## trappc11 – Trafficking protein particle complex subunit 11, Danio rerio

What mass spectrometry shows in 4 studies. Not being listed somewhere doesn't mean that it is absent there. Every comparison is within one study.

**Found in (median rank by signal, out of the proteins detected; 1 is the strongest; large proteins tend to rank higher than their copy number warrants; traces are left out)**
embryo [no. 2500 of 3800 (1 study)]
PAC2 cells [no. 3200 of 6400 (1 study)]
liver [no. 3300 of 5200 (1 study)]
larval trunk [no. 4700 of 6800 (1 study)]

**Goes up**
day 28 (late stationary phase) vs day 4 (early exponential phase), in zebrafish PAC2 embryonic cell line cultured cells: 1.6x (n=3)